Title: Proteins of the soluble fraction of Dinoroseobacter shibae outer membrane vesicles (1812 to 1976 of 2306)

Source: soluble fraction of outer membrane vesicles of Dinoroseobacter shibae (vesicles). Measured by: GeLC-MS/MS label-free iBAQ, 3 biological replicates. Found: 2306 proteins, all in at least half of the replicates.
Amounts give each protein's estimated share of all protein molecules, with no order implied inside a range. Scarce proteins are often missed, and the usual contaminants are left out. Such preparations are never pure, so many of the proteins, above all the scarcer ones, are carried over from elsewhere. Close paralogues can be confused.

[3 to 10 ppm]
Gene or accession	Description
bpt	Aspartate/glutamate leucyltransferase
Dshi_0005	Uncharacterized protein
Dshi_0024	adenine-specific methyltransferase[Dinoroseobacter shibae DFL-12 DSM 16493]
Dshi_0047	Phage-Barnase-EndoU-ColicinE5/D-RelE like nuclease 3 domain-containing protein
Dshi_0080	protein of unknown function DUF6 transmembrane[Dinoroseobacter shibae DFL-12 DSM 16493]
Dshi_0125	NADPH:2,4-dienoyl-CoA reductase[Dinoroseobacter shibae DFL-12 DSM 16493]
Dshi_0153	FAD dependent oxidoreductase[Dinoroseobacter shibae DFL-12 DSM 16493]
Dshi_0183	methyltransferase type 11[Dinoroseobacter shibae DFL-12 DSM 16493]
Dshi_0227	N-formylglutamate amidohydrolase[Dinoroseobacter shibae DFL-12 DSM 16493]
Dshi_0343	aminoglycoside phosphotransferase[Dinoroseobacter shibae DFL-12 DSM 16493]
Dshi_0373	acyl-CoA synthetase[Dinoroseobacter shibae DFL-12 DSM 16493]
Dshi_0381	high-affinity branched-chain amino acid[Dinoroseobacter shibae DFL-12 DSM 16493]
Dshi_0456	MoxR-like ATPase[Dinoroseobacter shibae DFL-12 DSM 16493]
Dshi_0499	Uncharacterized protein
Dshi_0502	cytoplasmic chaperone TorD family protein[Dinoroseobacter shibae DFL-12 DSM 16493]
Dshi_0524	aldo/keto reductase[Dinoroseobacter shibae DFL-12 DSM 16493]
Dshi_0526	PTS-dependent dihydroxyacetone kinase[Dinoroseobacter shibae DFL-12 DSM 16493]
Dshi_0533	xylose isomerase domain protein TIM barrel[Dinoroseobacter shibae DFL-12 DSM 16493]
Dshi_0534	pyruvate dehydrogenase E1 component subunit[Dinoroseobacter shibae DFL-12 DSM 16493]
Dshi_0535	pyruvate dehydrogenase E1 component subunit[Dinoroseobacter shibae DFL-12 DSM 16493]
Dshi_0553	short-chain dehydrogenase/reductase SDR[Dinoroseobacter shibae DFL-12 DSM 16493]
Dshi_0560	ABC-type cobalamin/Fe3+-siderophores transport[Dinoroseobacter shibae DFL-12 DSM 16493]
Dshi_0604	amidohydrolase family protein[Dinoroseobacter shibae DFL-12 DSM 16493]
Dshi_0632	acetate kinase[Dinoroseobacter shibae DFL-12 DSM 16493]
Dshi_0653	bifunctional chorismate mutase/prephenate[Dinoroseobacter shibae DFL-12 DSM 16493]
Dshi_0679	histidine triad (HIT) protein[Dinoroseobacter shibae DFL-12 DSM 16493]
Dshi_0722	Uncharacterized protein
Dshi_0741	chromosomal replication initiator[Dinoroseobacter shibae DFL-12 DSM 16493]
Dshi_0780	alpha/beta hydrolase fold protein[Dinoroseobacter shibae DFL-12 DSM 16493]
Dshi_0806	conserved hypothetical protein[Dinoroseobacter shibae DFL-12 DSM 16493]
Dshi_0830	adenosine deaminase[Dinoroseobacter shibae DFL-12 DSM 16493]
Dshi_0838	acyl-CoA dehydrogenase domain protein[Dinoroseobacter shibae DFL-12 DSM 16493]
Dshi_0843	thioesterase superfamily protein[Dinoroseobacter shibae DFL-12 DSM 16493]
Dshi_0853	AMP-dependent synthetase and ligase[Dinoroseobacter shibae DFL-12 DSM 16493]
Dshi_0857	transglutaminase domain protein[Dinoroseobacter shibae DFL-12 DSM 16493]
Dshi_0866	alpha/beta hydrolase fold protein[Dinoroseobacter shibae DFL-12 DSM 16493]
Dshi_0881	binding-protein-dependent transport systems[Dinoroseobacter shibae DFL-12 DSM 16493]
Dshi_0917	acriflavin resistance protein[Dinoroseobacter shibae DFL-12 DSM 16493]
Dshi_0929	UspA domain protein[Dinoroseobacter shibae DFL-12 DSM 16493]
Dshi_0931	alcohol dehydrogenase GroES domain protein[Dinoroseobacter shibae DFL-12 DSM 16493]
Dshi_0944	Uncharacterized protein
Dshi_0949	Gamma-glutamyl kinase
Dshi_0958	TRAP dicarboxylate transporter[Dinoroseobacter shibae DFL-12 DSM 16493]
Dshi_0995	transcriptional regulator[Dinoroseobacter shibae DFL-12 DSM 16493]
Dshi_1003	aminoglycoside phosphotransferase[Dinoroseobacter shibae DFL-12 DSM 16493]
Dshi_1044	transcriptional regulator[Dinoroseobacter shibae DFL-12 DSM 16493]
Dshi_1047	FAS1-like dehydratase domain-containing protein
Dshi_1069	Fe-S metabolism associated SufE[Dinoroseobacter shibae DFL-12 DSM 16493]
Dshi_1073	methionine synthase[Dinoroseobacter shibae DFL-12 DSM 16493]
Dshi_1085	YbaK/prolyl-tRNA synthetase associated region[Dinoroseobacter shibae DFL-12 DSM 16493]
Dshi_1096	lipolytic enzyme[Dinoroseobacter shibae DFL-12 DSM 16493]
Dshi_1118	Calcineurin-like phosphoesterase domain-containing protein
Dshi_1120	ATPase
Dshi_1155	uroporphyrin-III C-methyltransferase[Dinoroseobacter shibae DFL-12 DSM 16493]
Dshi_1188	organic solvent tolerance protein[Dinoroseobacter shibae DFL-12 DSM 16493]
Dshi_1192	DNA polymerase III chi subunit HolC[Dinoroseobacter shibae DFL-12 DSM 16493]
Dshi_1223	aminopeptidase N[Dinoroseobacter shibae DFL-12 DSM 16493]
Dshi_1262	acriflavin resistance protein[Dinoroseobacter shibae DFL-12 DSM 16493]
Dshi_1282	formate dehydrogenase, alpha subunit[Dinoroseobacter shibae DFL-12 DSM 16493]
Dshi_1310	Sulfotransferase
Dshi_1349	ABC transporter related[Dinoroseobacter shibae DFL-12 DSM 16493]
Dshi_1354	binding-protein-dependent transport systems[Dinoroseobacter shibae DFL-12 DSM 16493]
Dshi_1362	FAD-dependent pyridine nucleotide-disulphide[Dinoroseobacter shibae DFL-12 DSM 16493]
Dshi_1363	dihydroorotate dehydrogenase family protein[Dinoroseobacter shibae DFL-12 DSM 16493]
Dshi_1367	amidase[Dinoroseobacter shibae DFL-12 DSM 16493]
Dshi_1398	domain of unknown function DUF1791[Dinoroseobacter shibae DFL-12 DSM 16493]
Dshi_1421	ribose ABC transporter[Dinoroseobacter shibae DFL-12 DSM 16493]
Dshi_1429	short-chain dehydrogenase/reductase SDR[Dinoroseobacter shibae DFL-12 DSM 16493]
Dshi_1446	aminotransferase class-III[Dinoroseobacter shibae DFL-12 DSM 16493]
Dshi_1474	glutamyl-tRNA synthetase class Ic[Dinoroseobacter shibae DFL-12 DSM 16493]
Dshi_1504	lipid-A-disaccharide synthase[Dinoroseobacter shibae DFL-12 DSM 16493]
Dshi_1516	NIF system FeS cluster assembly NifU N-terminal domain-containing protein
Dshi_1557	putative DSBA oxidoreductase[Dinoroseobacter shibae DFL-12 DSM 16493]
Dshi_1581	hypoxanthine phosphoribosyltransferase[Dinoroseobacter shibae DFL-12 DSM 16493]
Dshi_1621	putative 6-phosphofructokinase isozyme 2[Dinoroseobacter shibae DFL-12 DSM 16493]
Dshi_1661	transcription antitermination regulatory[Dinoroseobacter shibae DFL-12 DSM 16493]
Dshi_1672	ribosomal RNA methyltransferase[Dinoroseobacter shibae DFL-12 DSM 16493]
Dshi_1682	glucose-6-phosphate isomerase[Dinoroseobacter shibae DFL-12 DSM 16493]
Dshi_1690	precorrin-6A reductase[Dinoroseobacter shibae DFL-12 DSM 16493]
Dshi_1692	uroporphyrinogen-III C-methyltransferase[Dinoroseobacter shibae DFL-12 DSM 16493]
Dshi_1700	short-chain dehydrogenase/reductase family[Dinoroseobacter shibae DFL-12 DSM 16493]
Dshi_1717	DUF177 domain-containing protein
Dshi_1767	putative lysine carboxylase[Dinoroseobacter shibae DFL-12 DSM 16493]
Dshi_1834	putative sialic acid-binding periplasmic[Dinoroseobacter shibae DFL-12 DSM 16493]
Dshi_1856	Mth938-like domain-containing protein
Dshi_1868	putative glutamate synthase large subunit-like[Dinoroseobacter shibae DFL-12 DSM 16493]
Dshi_1879	VWA containing CoxE family protein
Dshi_1905	Uncharacterized protein
Dshi_1942	putative GSCFA family protein[Dinoroseobacter shibae DFL-12 DSM 16493]
Dshi_1947	ribose import ATP-binding protein[Dinoroseobacter shibae DFL-12 DSM 16493]
Dshi_1949	Uncharacterized protein
Dshi_1962	putative modular PKS system[Dinoroseobacter shibae DFL-12 DSM 16493]
Dshi_1965	Sulfotransferase
Dshi_2077	Zn-dependent hydrolase
Dshi_2086	carbon monoxide dehydrogenase large chain[Dinoroseobacter shibae DFL-12 DSM 16493]
Dshi_2133	DUF1284 domain-containing protein
Dshi_2212	CREG-like beta-barrel domain-containing protein
Dshi_2231	Phasin domain-containing protein
Dshi_2239	short-chain dehydrogenase/reductase SDR[Dinoroseobacter shibae DFL-12 DSM 16493]
Dshi_2284	Beta-lactamase-related domain-containing protein
Dshi_2286	HTH marR-type domain-containing protein
Dshi_2310	ornithine cyclodeaminase[Dinoroseobacter shibae DFL-12 DSM 16493]
Dshi_2315	NUDIX hydrolase[Dinoroseobacter shibae DFL-12 DSM 16493]
Dshi_2324	regulatory protein[Dinoroseobacter shibae DFL-12 DSM 16493]
Dshi_2384	Integral membrane protein
Dshi_2407	putative glutathione S-transferase[Dinoroseobacter shibae DFL-12 DSM 16493]
Dshi_2436	short-chain dehydrogenase/reductase[Dinoroseobacter shibae DFL-12 DSM 16493]
Dshi_2462	Gp5/Type VI secretion system Vgr protein OB-fold domain-containing protein
Dshi_2484	cytochrome containing L-lactate dehydrogenase[Dinoroseobacter shibae DFL-12 DSM 16493]
Dshi_2521	transcriptional regulator[Dinoroseobacter shibae DFL-12 DSM 16493]
Dshi_2586	HpcH/HpaI aldolase[Dinoroseobacter shibae DFL-12 DSM 16493]
Dshi_2608	putative oxidoreductase[Dinoroseobacter shibae DFL-12 DSM 16493]
Dshi_2628	CysZ-like protein
Dshi_2642	DUF4239 domain-containing protein
Dshi_2683	aldose 1-epimerase[Dinoroseobacter shibae DFL-12 DSM 16493]
Dshi_2756	aldo/keto reductase[Dinoroseobacter shibae DFL-12 DSM 16493]
Dshi_2777	putative transcriptional regulator[Dinoroseobacter shibae DFL-12 DSM 16493]
Dshi_2795	RRN7-type domain-containing protein
Dshi_2816	DUF4153 domain-containing protein
Dshi_2895	FAD-binding PCMH-type domain-containing protein
Dshi_2908	ribosomal large subunit pseudouridine synthase[Dinoroseobacter shibae DFL-12 DSM 16493]
Dshi_2917	Amidohydrolase-related domain-containing protein
Dshi_2927	riboflavin biosynthesis protein[Dinoroseobacter shibae DFL-12 DSM 16493]
Dshi_2938	conserved hypohtetical protein[Dinoroseobacter shibae DFL-12 DSM 16493]
Dshi_2942	putative cation transport protein[Dinoroseobacter shibae DFL-12 DSM 16493]
Dshi_2980	Phosphoglycerate mutase
Dshi_2983	Enoyl reductase (ER) domain-containing protein
Dshi_2985	HTH-type transcriptional regulator[Dinoroseobacter shibae DFL-12 DSM 16493]
Dshi_3020	succinyl-diaminopimelate desuccinylase[Dinoroseobacter shibae DFL-12 DSM 16493]
Dshi_3089	molybdenum cofactor biosynthesis protein B[Dinoroseobacter shibae DFL-12 DSM 16493]
Dshi_3104	molybdopterin-converting factor subunit 1[Dinoroseobacter shibae DFL-12 DSM 16493]
Dshi_3136	putative lipoprotein[Dinoroseobacter shibae DFL-12 DSM 16493]
Dshi_3137	Putative 4-hydroxy-4-methyl-2-oxoglutarate aldolase
Dshi_3180	nitrite reductase precursor[Dinoroseobacter shibae DFL-12 DSM 16493]
Dshi_3218	CRISPR-associated protein Cas5 family[Dinoroseobacter shibae DFL-12 DSM 16493]
Dshi_3220	cas1: CRISPR-associated protein Cas1[Dinoroseobacter shibae DFL-12 DSM 16493]
Dshi_3228	diaminopimelate epimerase[Dinoroseobacter shibae DFL-12 DSM 16493]
Dshi_3232	DUF2794 domain-containing protein
Dshi_3236	carbonate anhydratase[Dinoroseobacter shibae DFL-12 DSM 16493]
Dshi_3258	flagellar biosynthesis protein FlhA[Dinoroseobacter shibae DFL-12 DSM 16493]
Dshi_3293	FkbM family methyltransferase
Dshi_3346	multi-sensor hybrid histidine kinase[Dinoroseobacter shibae DFL-12 DSM 16493]
Dshi_3352	AttH domain-containing protein
Dshi_3412	protein of unknown function DUF55[Dinoroseobacter shibae DFL-12 DSM 16493]
Dshi_3416	uroporphyrinogen-III synthase[Dinoroseobacter shibae DFL-12 DSM 16493]
Dshi_3435	aminoglycoside phosphotransferase[Dinoroseobacter shibae DFL-12 DSM 16493]
Dshi_3506	nitrilase/cyanide hydratase and apolipoprotein[Dinoroseobacter shibae DFL-12 DSM 16493]
Dshi_3546	5-aminolevulinate synthase[Dinoroseobacter shibae DFL-12 DSM 16493]
Dshi_3652	Predicted pPIWI-associating nuclease domain-containing protein
Dshi_3790	heavy metal-dependent transcription regulator[Dinoroseobacter shibae DFL-12 DSM 16493]
Dshi_3814	beta-lactamase domain protein[Dinoroseobacter shibae DFL-12 DSM 16493]
Dshi_3815	monooxygenase FAD-binding[Dinoroseobacter shibae DFL-12 DSM 16493]
Dshi_4009	transcriptional regulator[Dinoroseobacter shibae DFL-12 DSM 16493]
Dshi_4076	capsule polysaccharide export protein[Dinoroseobacter shibae DFL-12 DSM 16493]
Dshi_4159	alcohol dehydrogenase GroES domain protein[Dinoroseobacter shibae DFL-12 DSM 16493]
Dshi_4185	transcriptional regulator, GntR family[Dinoroseobacter shibae DFL-12 DSM 16493]
Dshi_4199	transcriptional regulator, TetR family[Dinoroseobacter shibae DFL-12 DSM 16493]
Dshi_4212	partitioning protein ParB[Dinoroseobacter shibae DFL-12 DSM 16493]
gcvP	Glycine dehydrogenase (decarboxylating)
miaB	tRNA-2-methylthio-N(6)-dimethylallyladenosine synthase
mutS	DNA mismatch repair protein MutS
nrdR	Transcriptional repressor NrdR
rsmG	Ribosomal RNA small subunit methyltransferase G
tgt	Queuine tRNA-ribosyltransferase
ureA	Urease subunit gamma